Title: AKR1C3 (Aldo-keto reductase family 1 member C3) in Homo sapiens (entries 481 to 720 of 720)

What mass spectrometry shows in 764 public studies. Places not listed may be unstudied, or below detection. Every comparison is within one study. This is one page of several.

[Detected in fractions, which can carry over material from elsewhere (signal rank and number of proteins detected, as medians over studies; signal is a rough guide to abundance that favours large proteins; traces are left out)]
- BxPC-3 cells, extracellular vesicles | #110 of 650 (1 study)
- BxPC-3 cells, extracellular vesicles (Homo sapiens with Rattus norvegicus) | #140 of 960 (1 study)
- breast adipose tissue, extracellular vesicles | #230 of 2300 (1 study)
- COLO 205 cells, culture medium | #240 of 2200 (1 study)
- kidney tubulointerstitium, extracellular matrix-enriched fraction | #200 of 1500 (1 study)
- DiFi cells, supermeres | #170 of 1100 (2 studies, 160 to 180)
- H2228 cells, culture medium | #200 of 1300 (1 study)
- LS1034 cells, culture medium | #430 of 5700 (1 study)
- primary hepatocytes, culture medium | #180 of 870 (1 study)
- vascular smooth muscle cells, extracellular vesicles | #440 of 3900 (1 study)
- Caco-2 cells, culture medium | #330 of 2100 (2 studies, 300 to 360)
- liver, S9 fraction | #220 of 850 (1 study)
- aorta, anion exchange late peak | #310 of 1700 (1 study)
- MCF7 cells, extracellular vesicles | #400 of 2600 (1 study)
- engineered vascular tissue, soluble extract | #700 of 8100 (1 study)
- aorta, whole extract | #350 of 2000 (1 study)
- MDA-MB-231 cells, cytosol | #520 of 4200 (1 study)
- myotubes, culture medium | #420 of 2500 (1 study)
- retina, lysis buffer extract | #560 of 4400 (1 study)
- adipocytes, culture medium | #340 of 1600 (1 study)
- stomach, ultrafiltrate below 10 kDa | #360 of 1700 (1 study)
- HT-29 cells, extracellular vesicles | #420 of 2300 (1 study)
- LoVo cells, culture medium | #420 of 2100 (1 study)
- foreskin fibroblasts, cytoplasm | #700 of 5900 (1 study)
- aorta, heparin cation exchange peak | #410 of 1900 (1 study)
- engineered vascular tissue, ECM-enriched extract (guanidine) | #850 of 7800 (1 study)
- Caco-2 cells, extracellular vesicles | #410 of 1700 (1 study)
- COLO 205 cells, extracellular vesicles | #490 of 2100 (1 study)
- HUVEC, culture medium | #760 of 3100 (1 study)
- retina, RIPA buffer extract | #1100 of 4600 (1 study)
- SW480 cells, culture medium | #1200 of 5100 (1 study)

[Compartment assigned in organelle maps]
- cytosol | U2OS cells, NCI-H2009 cells, SGBS adipocytes, SGBS preadipocytes, A549 cells

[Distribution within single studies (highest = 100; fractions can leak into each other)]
- kidney cancer cell lines 100, biliary tract cancer cell lines 66, liver cancer cell lines 43, central nervous system cancer cell lines 31, down to bone cancer cell lines 7
- HCC70 cells 100, MCF7 cells 28, HCC1937 cells 26, HCC1954 cells 15, down to LCC2 cells 10
- HCC38 cells 100, BT-20 cells 55, SUM149PT cells 42, HCC1419 cells 41, down to T47D cells 20
- MDA-MB-231 cells 100, SUM185PE cells 94, HCC1937 cells 67, HCC1599 cells 37, down to HCC2157 cells 26
- hepatocytes 100, liver sinusoidal endothelial cells 4, Kupffer cells 2, hepatic stellate cells 2
- foreskin fibroblasts 100, induced pluripotent stem cells 22, embryoid bodies 12
- HT-29 cells 100, induced pluripotent stem cells 14, RKO cells 6
- BT-20 cells 100, HCC1937 cells 60, MDA-MB-415 cells 55, MCF7 cells 3, down to T47D cells 1
- SET-2 cells 100, KG-1a cells 42, MM1 cells 20, RS4;11 cells 8
- RPMI-7951 cells 100, A375 cells 31, SK-MEL-3 cells 14, G-361 cells 5, down to SK-MEL-1 cells 3
- RPMI-8402 cells 100, CCRF-CEM cells 79, MOLT-13 cells 64, TALL-104 cells 55, down to LC4-1 cells 4
- NUGC cells 100, MKN cells 51, HFE cells 1
- CAL-33 cells 100, SK-N-AS cells 10, Jurkat cells 7
- adipocytes 100, white adipose tissue 55, stromal vascular fraction 14
- HuH-1 cells 100, HepG2 cells 6, PLC/PRF/5 cells 3, SNU-387 cells 2, down to HLF cells 1
- MCF7 cells 100, NCI-H1975 cells 62, K562 cells 54, LPS141 cells 21, down to NCI-H2030 cells 3
- AsPC-1 cells 100, HPAC cells 29, SW1990 cells 12, MIA PaCa-2 cells 6, down to Panc 10.05 cells 1
- A549 cells 100, HepG2 cells 82, K562 cells 3, GAMG cells 3, down to MCF7 cells 1
- NCI-H1437 cells culture medium 100, NCI-H23 cells culture medium 2, NCI-H1975 cells culture medium 2
- GIN8 cells 100
- GIN8 cells membranes 100, GIN28 cells membranes 14
- SK-OV-3 cells 100, KURAMOCHI cells 7, JHOC-5 cells 7, CaOV3 cells 5, down to IGROV1 cells 2
- bone marrow reticulocytes 100, reticulocytes 80
- gastric tumor tissue 100, gastric tumor stroma 15, gastric tumor tissue immune cells 7
- NOMO-1 cells 100, K562 cells 26, MOLM-16 cells 13
- MCF10A cells 100, MDA-MB-231 cells 63, BT-549 cells 1
- terminal ileum 100, proximal colon 15, distal colon 10
- fractions of MDA-MB-231 cells: large extracellular vesicles 100, blebbisomes 59, small extracellular vesicles 32, motile vesicles 30

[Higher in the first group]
- PeS-9 (4 µM, 48 h) vs DMSO vehicle — human 22Rv1 prostate cancer cells — 2.2× (n=3)
- 22Rv1 prostate cancer cells vs benign RWPE-1 cells, both in MEM — human 22Rv1 prostate cancer cells vs human RWPE-1 benign prostate epithelial cells — 5.8× (n=3)
- ITM2B knockdown vs control — migrasomes purified from human 786-O renal carcinoma cells — 1.7× (n=3)
- auranofin vs untreated control — human A375 melanoma cells — 5.4× (n=3)
- riboflavin-deficient vs 1 µM riboflavin medium, 96 h — human A375 melanoma cells — 3× (n=5)
- riboflavin-deficient vs 1 µM riboflavin medium, 144 h — human A375 melanoma cells — 3.9× (n=5)
- BRAF-inhibitor-resistant A375R vs parental A375, both DMSO-treated — BRAF-inhibitor-resistant human A375R melanoma cells selected with PLX4032 vs human A375 melanoma cells — 3.3× (n=4)
- doxycycline-induced EWSR1-FLI1 knockdown vs untreated — human A673 Ewing sarcoma cells with doxycycline-inducible EWSR1-FLI1 shRNA — 2.1× (n=3)
- osteogenic induction for 14 days vs growth medium (day 0), mock control cells — human ASC/TERT1 adipose-derived mesenchymal stem cells carrying an empty vector — 12× (n=3)
- osteogenic induction for 14 days vs growth medium (day 0), control shRNA cells — human ASC/TERT1 adipose-derived mesenchymal stem cells carrying a control shRNA vector — 12× (n=3)
- 20 µM E2 vs untreated — human BT474 breast cancer cells — 3.1× (n=4)
- SARS-CoV-2 infection (24 h) vs mock — human Calu-3 cells — 2.6× (n=3)
- tazemetostat vs DMSO, wild-type HIV-1 infection — human CD4+ T cells infected in vitro with wild-type HIV-1 — 2.9× (n=6)
- differentiated cells vs stem cells — differentiated epithelial cells of human colon organoids grown in vitro vs stem cells of human colon organoids grown in vitro — 2.4× (n=3)
- covalent PIN1 inhibitor CL41 vs DMSO — cultured human cells — 2× (n=2)
- covalent PIN1 inhibitor CL71 vs DMSO — cultured human cells — 2.2× (n=2)
- covalent PIN1 inhibitor CL74 vs DMSO — cultured human cells — 3.1× (n=2)
- conversion into adipocyte-like cells vs non-converted fibroblasts — normal human dermal fibroblasts cultured in vitro — 3.3× (n=6)
- 14 days of differentiation (PBS) vs undifferentiated — human neural stem cells differentiated in culture for 14 days vs human neural stem cells in culture — 4.6× (n=3)
- rosiglitazone vs solvent control — adipocytes differentiated in culture from stromal vascular fraction cells of human subcutaneous adipose tissue — 6.9× (n=7)
- doxycycline-induced EWSR1-FLI1 knockdown vs untreated — human EW-1 Ewing sarcoma cells with doxycycline-inducible EWSR1-FLI1 shRNA — 2.7× (n=3)
- neoplastic parenchyma vs histologically healthy acinar parenchyma — microdissected parenchymal regions of pancreas from pancreatic ductal adenocarcinoma patients — 2.6× (n=9)
- 5 µM FRB44 vs untreated — patient-derived GNS166 glioma stem cells cultured as adherent neural stem cell cultures — quantified only in FRB44 (n=4)
- 5 µM FRB56 vs untreated — patient-derived GNS166 glioma stem cells cultured as adherent neural stem cell cultures — quantified only in FRB56 (n=4)
- high-irradiance red light vs dark control — human HaCaT keratinocytes — 8.8× (n=4)
- gefitinib-resistant HCC827/GR vs parental HCC827 — human HCC827 lung adenocarcinoma cells — 45× (n=3)
- miR-940 overexpression vs control pre-miR transfection — human HT-1080 fibrosarcoma cells — 1.5× (n=4)
- elesclomol with CuCl2 vs vehicle (DMSO) — human HT-1080 fibrosarcoma cells — 1.6× (n=3)
- RSL3 vs vehicle (DMSO) — human HT-1080 fibrosarcoma cells — 2.2× (n=3)
- PSTK knockout vs wild type — human HT-1080 cells — 5.3× (n=5)
- PSTK knockout vs wild type, both treated with BSO — human HT-1080 cells — 6.7× (n=5)
- PHD2 and GSTP1 double knockout vs control — human HT29 colorectal cancer cells — 2.3× (n=3)
- 25 µM mitragynine (24 h) vs DMSO vehicle — human HT-29 colorectal adenocarcinoma cells — 1.6× (n=5)
- day 7 vs day 0 of differentiation — human imBMEP-A immortalized bone marrow erythroid progenitor cells — 1.8× (n=8)
- serum starvation (0.01% FBS, 1 day) vs complete medium — proliferative early-passage human IMR90 lung fibroblasts — quantified only in Starvation (n=3)
- induced hepatocytes vs iPSCs, both control — induced hepatocytes differentiated from human iPSCs in culture vs human induced pluripotent stem cells — 12× (n=5)
- day 1 vs day 0 of neuronal differentiation — H9 human embryonic stem cells differentiating into induced neurons by NGN2 induction — 1.5× (n=2)
- day 2 vs day 0 of neuronal differentiation — H9 human embryonic stem cells differentiating into induced neurons by NGN2 induction — 1.5× (n=2)
- day 4 vs day 0 of neuronal differentiation — H9 human embryonic stem cells differentiating into induced neurons by NGN2 induction — 1.3× (n=2)
- day 6 vs day 0 of neuronal differentiation — H9 human embryonic stem cells differentiating into induced neurons by NGN2 induction — 1.9× (n=2); this study has 3 more such comparisons
- passage 0 vs day 17 of differentiation — human induced pluripotent stem cells differentiated into keratinocytes in culture — 3.6× (n=5)
- day 21 of differentiation vs day 0 iPSCs — human Ff-I01 iPSCs differentiated into hepatocyte-like cells in 2D culture — 3.3× (n=3)
- basal-out suspension culture vs Matrigel culture, both in differentiation medium for 6 days — human jejunal enteroids derived from adult stem cells — 5.8× (n=4)
- apical-out suspension culture vs Matrigel culture, both in differentiation medium for 6 days — human jejunal enteroids derived from adult stem cells — 7.8× (n=4)
- pitavastatin (24 h) vs DMSO, in LacZ-expressing cells — chronically BRAF-inhibitor adapted human K029A melanoma cells — 1.5× (n=3)
- hypoxia (1% O2, 48 h) then 5-day normoxic recovery vs normoxia at day 25 — iPSC-derived kidney organoids at day 25 of differentiation — 1.5× (n=4)
- differentiation day 1 (24 h) vs proliferating myoblasts (day -1) — immortalized human KM155C25 skeletal muscle satellite cells — 1.4× (n=3)
- HFrEF with right ventricular dysfunction vs non-failing donor hearts — left ventricular myocardium of human hearts — 2.1× (n=10)
- hepatocellular carcinoma vs intrahepatic cholangiocarcinoma on normal liver — fresh-frozen tumour tissue from patients with liver or bile duct cancers — 4.9× (n=6)
- HOTAIRM1 shRNA knockdown vs non-target shRNA — human LN-229 glioblastoma cells stably expressing shRNA — 1.9× (n=4)
- compound T (48 h) vs DMSO — human LNCaP cells — 2.8× (n=3)
- palbociclib (7 days) vs DMSO, in serum-containing medium — human MDA-MB-231 breast cancer cells — 1.8× (n=2)
- palbociclib (7 days) vs DMSO, serum-free medium for the last 24 h — human MDA-MB-231 breast cancer cells — 1.4× (n=3)
- TR-57 (150 nM, 48 h) vs DMSO vehicle — human MDA-MB-231 triple-negative breast cancer cells — 1.8× (n=11)
- radioresistant vs parental (radiosensitive) — human MDA-MB-231 triple-negative breast cancer cells — 2.4× (n=3)
- day 2 vs day 0 of adipogenic induction, no inhibitor — human mesenchymal stem cells during induced adipogenic differentiation — 2.8× (n=3)
- doxycycline-induced EWSR1-FLI1 knockdown vs untreated — human MHH-ES-1 Ewing sarcoma cells with doxycycline-inducible EWSR1-FLI1 shRNA — 5.7× (n=3)
- ERR1 shRNA vs scrambled shRNA — human MIA PaCa-2 pancreatic cancer cells — 1.7× (n=3)
- M1 polarization (LPS + IFN-gamma) vs M2 polarization (IL-4 + IL-13) — in vitro polarized macrophages derived from blood monocytes of healthy donors — 2.6× (n=3)
- IGF1 supplementation vs none, day 7 of differentiation — primary human myotubes differentiated in culture from skeletal muscle myoblasts in serum-free medium — 1.7× (n=4)
- IGF1 supplementation vs none, day 8 of differentiation — primary human myotubes differentiated in culture from skeletal muscle myoblasts in serum-free medium — 1.7× (n=4)
- IGF1 supplementation vs none, day 9 of differentiation — primary human myotubes differentiated in culture from skeletal muscle myoblasts in serum-free medium — 1.7× (n=4)
- IGF1 supplementation vs none, day 10 of differentiation — primary human myotubes differentiated in culture from skeletal muscle myoblasts in serum-free medium — 1.7× (n=4)
- day 10 vs day 1 of differentiation, with IGF1 — primary human myotubes differentiated in culture from skeletal muscle myoblasts in serum-free medium — 1.7× (n=4)
- RMC-7977 (168 h) vs DMSO — human PANC-1 pancreatic cancer cells — 5.5× (n=3)
- day 59 duct-like organoids vs day 13 pancreatic progenitors — pancreatic cells differentiated in vitro from human embryonic stem cell line HUES8 — 7.5× (n=3)
- 5 uM brequinar (7 days) vs DMSO — human PaTu-8902 pancreatic cancer cells — 1.9× (n=3)
- PC3 prostate cancer cells vs benign RWPE-1 cells, both in MEM — human PC3 prostate cancer cells vs human RWPE-1 benign prostate epithelial cells — 2.2× (n=3)
- doxycycline-induced EWSR1-FLI1 knockdown vs untreated — human POE Ewing sarcoma cells with doxycycline-inducible EWSR1-FLI1 shRNA — 1.6× (n=3)
- signet ring carcinoma cells vs non-cancerous epithelial cells — laser-microdissected cells from formalin-fixed prostate tissue of a patient with signet ring cell carcinoma — 5.4× (n=3)
- doxycycline-induced EWSR1-FLI1 knockdown vs untreated — human RD-ES Ewing sarcoma cells with doxycycline-inducible EWSR1-FLI1 shRNA — 2.4× (n=3)
- day 3 vs day 0 of neuronal induction, 2D culture — human ReNcell neural stem cells differentiated into neurons — 3× (n=2)
- day 8 vs day 0 of neuronal induction, 2D culture — human ReNcell neural stem cells differentiated into neurons — 9.1× (n=2)
- day 18 vs day 0 of neuronal induction, 2D culture — human ReNcell neural stem cells differentiated into neurons — 10× (n=2)
- day 3 vs day 0 of neuronal induction, 3D culture — human ReNcell neural stem cells differentiated into neurons — 3× (n=2); this study has 2 more such comparisons
- after vs before 4 weeks of resistance training — pooled Type II muscle fibres from vastus lateralis of young men in the resistance training group — 2.2× (n=9)
- CDS2 knockout vs control sgRNA — human SK-MEL-2 melanoma cells — 5.6× (n=4)
- DOT1L inhibitor plus EZH2 inhibitor vs DMSO — human SU-DHL-6 diffuse large B cell lymphoma cells — 9.8× (n=4)
- acidic pH 6.4 vs pH 7.4, both in normoxia — human SW1222 colorectal cancer cells — 2.9× (n=3)
- acidic pH 6.4 vs pH 7.4, both in hypoxia — human SW1222 colorectal cancer cells — 2.4× (n=3)
- SW620 vs SW480 cells — human SW620 colorectal adenocarcinoma cells vs human SW480 colorectal adenocarcinoma cells — 2.8× (n=3)
- Pladienolide B (1.5 nM, 48 h) vs untreated — human SW620 colorectal adenocarcinoma cells — 1.5× (n=3)
- day 60 vs day 40 — intact dorsal forebrain-enriched telencephalic organoids grown from human H9 embryonic stem cells — 1.3× (n=3)
- day 120 vs day 90 — intact dorsal forebrain-enriched telencephalic organoids grown from human H9 embryonic stem cells — 1.6× (n=3)
- semantic dementia vs non-demented controls — laser-microdissected grey matter of temporal cortex from human post-mortem brain — 2.4× (n=22)
- late-onset Alzheimer's disease vs age-matched cognitively unimpaired older controls — post-mortem middle temporal lobe grey matter from human donors — 1.6× (n=31)
- EL133 vs DMSO — human U2OS cells — 1.8× (n=4)
- Bardoxolone vs DMSO — human U2OS cells — 1.9× (n=4)
- prostratin vs untreated — human U937 promonocytic cells — 1.6× (n=3)
- oscillatory shear stress vs static — human umbilical vein endothelial cells (HUVEC) cultured under flow or static conditions — 1.6× (n=4)
- TBXT-inhibiting DARPin D4 vs control DARPin E3_5, both with IGFBP3 knockout — human UM-Chor1 chordoma cells expressing Cas9 — quantified only in IGFBP3 KO + TBXT inhib. (n=3)
- MS chronic inactive lesion vs control white matter — laser-microdissected formalin-fixed post-mortem human brain tissue — 6.6× (n=3)

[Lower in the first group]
- long-term zinc treatment vs untreated — human 22Rv1 prostate cancer cells — 3.1× (n=3)
- adrenocortical tumour vs normal adrenal tissue — adrenal gland tissue from children — 1.8× (n=32)
- triple-negative breast tumor vs matched adjacent non-tumor tissue — surgically resected breast tissue from patients with triple-negative breast cancer — 2.7× (n=9)
- SARS-CoV-2 infection vs mock, both vehicle-treated — primary normal human bronchial epithelial cells (NHBE) grown in culture — 1.5× (n=6)
- BT-549 triple-negative breast cancer cells vs non-tumorigenic MCF-10A cells — human BT-549 breast cancer cells vs human MCF-10A breast epithelial cells — 78× (n=9)
- alpha variant SARS-CoV-2 (7 days) vs not infected — human Calu-3 lung adenocarcinoma cells — 1.4× (n=3)
- colorectal cancer tumor vs adjacent normal tissue — colon tissue from colorectal cancer patients — 1.7× (n=45)
- colorectal adenocarcinoma vs matched benign colonic mucosa — colorectal adenocarcinoma tissue of colorectal cancer patients vs colonic mucosa of colorectal cancer patients — 2.7× (n=15)
- cortical organoids (IDMA medium) vs undifferentiated iPSCs — 10-week cortical organoids differentiated from human induced pluripotent stem cells vs human induced pluripotent stem cells (UCLiOO017-A-1 line) — quantified only in iPSC (n=3)
- PIM3 overexpression vs empty vector control — stably transduced human cultured cells — 1.6× (n=3)
- embryoid bodies vs iPSCs — embryoid bodies differentiated from human hi12 iPSCs vs human hi12 induced pluripotent stem cells — 1.9× (n=3)
- active eosinophilic esophagitis vs controls without active disease — esophageal biopsies from people — 3.1× (n=15)
- STIL vs FOXJ1-negative epithelium — laser-microdissected epithelial cells from human fallopian tube lesions and high-grade serous carcinoma — 2.2× (n=8)
- invasive carcinoma vs FOXJ1-negative epithelium — laser-microdissected epithelial cells from human fallopian tube lesions and high-grade serous carcinoma — 4× (n=6)
- HSV-1 infection 72 h vs 0 h — human gingival fibroblasts cultured in vitro — 1.5× (n=3)
- serum-free substitute vs fetal bovine serum at seeding, 3 weeks culture — 3D spheroids of primary human hepatocytes — 1.7× (n=4)
- CD44 siRNA knockdown vs control — human Hs578T breast cancer cells — 1.4× (n=3)
- replicative senescent vs proliferative cells — human IMR90 lung fibroblasts — 1.8× (n=4)
- iPSC 201B7 vs parental dermal fibroblasts — human induced pluripotent stem cells 201B7 vs human dermal fibroblasts HDF1388 in culture — 42× (n=3)
- aneurysm tissue without thrombus vs control aorta — infrarenal abdominal aorta tissue from human adults — 10× (n=5)
- day 60 vs day 5 of maturation, wild type — human iPSC-derived cardiomyocytes — 6.5× (n=3)
- day 3 of neuronal differentiation vs undifferentiated iPSCs — human KOLF2.1J iPSCs differentiated into neurons in culture — 4.5× (n=5)
- day 7 of neuronal differentiation vs undifferentiated iPSCs — human KOLF2.1J iPSCs differentiated into neurons in culture — quantified only in day 0 (n=5)
- day 10 of neuronal differentiation vs undifferentiated iPSCs — human KOLF2.1J iPSCs differentiated into neurons in culture — quantified only in day 0 (n=5)
- day 21 of neuronal differentiation vs undifferentiated iPSCs — human KOLF2.1J iPSCs differentiated into neurons in culture — 7.6× (n=5)
- day 7 of differentiation vs day 0 iPSCs — human Ff-I01 iPSCs differentiated into hepatocyte-like cells in 2D culture — 2.3× (n=3)
- day 9 of differentiation vs day 0 iPSCs — human Ff-I01 iPSCs differentiated into hepatocyte-like cells in 2D culture — 1.4× (n=3)
- lymphocyte-rich hepatocellular carcinoma vs adjacent normal tissue — formalin-fixed paraffin-embedded liver tissue from patients with hepatocellular carcinoma — 1.7× (n=13)
- severe alcohol-related hepatitis vs healthy liver — RIPA-soluble protein fraction of human liver tissue — 2.2× (n=11)
- severe alcohol-related hepatitis vs alcohol-related cirrhosis — RIPA-soluble protein fraction of human liver tissue — 1.7× (n=12)
- LNCaP prostate cancer cells vs benign RWPE-1 cells, both in MEM — human LNCaP prostate cancer cells vs human RWPE-1 benign prostate epithelial cells — 2.9× (n=3)
- TGF-β1 vs untreated — human LX-2 hepatic stellate cell line lysates — 1.6× (n=6)
- TGF-β1 vs untreated — conditioned medium of human LX-2 hepatic stellate cell line — 1.8× (n=4)
- transformed M1B26 cells vs MCF10A cells — FACS-sorted green-labelled human M1B26 cells (transformed MCF10A derivative) vs FACS-sorted red-labelled human MCF10A breast epithelial cells — 2.2× (n=5)
- CX-5461 (18 h) vs untreated — human MDA-MB-231 breast cancer cells — 1.7× (n=5)
- MDA-MB-231 triple-negative breast cancer cells vs non-tumorigenic MCF-10A cells — human MDA-MB-231 breast cancer cells vs human MCF-10A breast epithelial cells — 1.6× (n=9)
- 10 µM TBBPA vs DMSO (8 days) — in vitro differentiated human SGBS adipocytes — 1.6× (n=4)
- 10 µM TCBPA vs DMSO (8 days) — in vitro differentiated human SGBS adipocytes — 1.5× (n=4)
- heterozygous USP7 knockout vs wild type, undifferentiated — human SH-SY5Y neuroblastoma cells — 2.7× (n=3)
- differentiated vs undifferentiated, wild type — human SH-SY5Y neuroblastoma cells — 7.2× (n=3)
- 2 days after wounding vs 1 day after wounding — full-thickness skin biopsies from leg wounds of healthy older adults — 1.8× (n=14)
- 7 days after wounding vs 1 day after wounding — full-thickness skin biopsies from leg wounds of healthy older adults — 1.5× (n=14)
- VZV infection (30 h) vs uninfected — human SK-N-BE2 neuroblastoma cells — 1.7× (n=4)
- 500 nM decitabine vs untreated — human SKOV3-IP1 ovarian cancer cells — 6.7× (n=3)
- PRDX6 knockout vs wild type — human SNU475 hepatocarcinoma cells — 1.8× (n=4)
- periprosthetic joint infection vs non-infectious arthroplasty failure — sonicate fluid from arthroplasty components removed at revision surgery from people — 2.3× (n=24)
- OGT knockdown vs scramble siRNA, both with oxaliplatin — human SW620 colorectal cancer cells — 4.2× (n=3)
- temozolomide for 21 days vs untreated — human U251 glioblastoma cells under continuous temozolomide treatment — 2.2× (n=5)

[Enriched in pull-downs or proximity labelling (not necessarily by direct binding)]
- HA-SARS-CoV-2 ORF3 pull-down vs control pull-down — anti-HA pull-downs from human A549 cells expressing HA-tagged viral proteins — 3.9× (n=4)
- HA-SARS-CoV ORF3b pull-down vs control pull-down — anti-HA pull-downs from human A549 cells expressing HA-tagged viral proteins — 2.8× (n=4)
- NCAP-GFP-His pull-down vs GFP-His alone, both untreated — anti-His pull-downs from human A549 lung carcinoma cells transfected with GFP-His-tagged constructs — 4.2× (n=3)
- PLIN1-APEX2 labeling vs negative control without H2O2, both with forskolin — neutravidin pull-downs of biotinylated proteins from human adipocytes differentiated in culture from adipose-derived progenitor cells — 2.4× (n=3)
- x-alk-IAA probe with UV vs DMSO vehicle — neutravidin pull-downs of clicked probe-labeled proteins from human epithelial cancer cells — 3.6× (n=4)
- p53 pull-down vs IgG control, in starvation medium — anti-p53 (DO1) RIME pull-downs from nuclei of human HepG2 cells — 2.7× (n=3)
- ERα pull-down vs IgG, both dTRIM24-treated — RIME pull-downs from human MCF-7 cells — 2.3× (n=4)
- anti-ER pull-down vs rabbit IgG, both DMSO-treated — RIME pull-downs from human MCF7 cells — 2.3× (n=4)
- anti-ER pull-down vs rabbit IgG, both Nutlin-treated — RIME pull-downs from human MCF7 cells — 2.5× (n=4)
- FRS2-APEX2 pull-down vs FRS2-mNeonGreen no-APEX control, in serum-free medium — streptavidin pull-downs of biotin-phenol-labeled proteins from human UW228 medulloblastoma cells expressing FRS2 fusions — 4.2× (n=3)

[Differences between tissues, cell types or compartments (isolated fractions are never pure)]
- primary adipocytes vs stromal vascular fraction — Homo sapiens — 7× higher (n=7)
- blood outgrowth endothelial cells vs umbilical vein endothelial cells, both untreated — Homo sapiens — 3.4× higher (n=3)
- nucleus vs cytosol, resting cells — Homo sapiens CD4+ T cells — 6.1× lower (n=3)
- membrane/organelle fraction vs cytosol, resting cells — Homo sapiens CD4+ T cells — 3.3× lower (n=3)
- cultured fibroblasts vs cultured keratinocytes — Homo sapiens — quantified only in fibroblasts (n=5)
- heavy EVs vs small EVs — conditioned medium of human DiFi colorectal cancer cells grown in a 3D hollow-fiber bioreactor — 3.4× lower (n=4)
- non-vesicular fraction vs small EVs — conditioned medium of human DiFi colorectal cancer cells grown in a 3D hollow-fiber bioreactor — quantified only in Small EVs (n=4)
- fibroblasts vs iPSCs — Homo sapiens — 4.5× higher (n=3)
- nuclear vs cytoplasmic fraction, mock-infected — Homo sapiens foreskin fibroblasts — 4.1× lower (n=3)
- tumor cell regions vs cancer-associated fibroblast regions — Homo sapiens — 6.3× higher (n=3)
- immortalized HCMEC/D3 cells vs primary HBMVEC — Homo sapiens — 6.4× lower (n=3)
- hepatic stellate cells vs hepatocytes — Homo sapiens — 60× lower (n=3)
- HepG2 cells vs PH5CH hepatocytes — Homo sapiens — 9.2× higher (n=3)
- HLE cells vs PH5CH hepatocytes — Homo sapiens — 3.9× lower (n=3)
- HT-29 cells vs iPSCs — Homo sapiens — 7.4× higher (n=3)
- liver sinusoidal endothelial cells vs hepatocytes — Homo sapiens — 27× lower (n=3)
- MCF-7 vs HEK293 cells — Homo sapiens — 47× higher (n=3)
- ductal organoids vs exocrine tissue — Homo sapiens — 6.3× higher (n=2)
- islets vs exocrine tissue, non-pregnant — Homo sapiens — 3.9× lower (n=6)
- stroma vs tumor epithelium — Homo sapiens — 1.9× lower (n=15)
- PC3 vs 22RV1 cells, both vehicle controls in full medium — Homo sapiens — 2.7× lower (n=2)
- type II vs type I fibers, before training — Homo sapiens skeletal muscle — 2.3× lower (n=12)
- type II vs type I fibers, before training — Homo sapiens skeletal muscle — 2.1× lower (n=12)
- fast-twitch vs slow-twitch fibers, before training — Homo sapiens skeletal muscle fibers — 4.1× lower (n=5)
- large extracellular vesicles vs cell lysate — human SW620 colorectal cancer cells — 1.8× higher (n=3)
- fibroblast-like synoviocytes vs mesenchymal stromal cells — Homo sapiens — 6.3× higher (n=5)
- type 2 vs type 1 fibres, before training — Homo sapiens — 2.4× lower (n=5)
- visceral vs subcutaneous adipose tissue — Homo sapiens — 1.9× lower (n=32)
- whole adipose tissue vs stromal vascular fraction — Homo sapiens — 3.4× higher (n=7)